## ABCC12 (ATP-binding cassette sub-family C member 12), Homo sapiens [Q96J65]

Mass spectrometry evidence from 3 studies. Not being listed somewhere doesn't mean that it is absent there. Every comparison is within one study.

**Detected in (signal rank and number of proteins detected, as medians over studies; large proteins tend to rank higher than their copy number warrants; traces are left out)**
* meningioma — #81 of 450 (1 study)
* pancreas — #1600 of 6200 (1 study)
* colorectal tumor — #4200 of 10000 (1 study)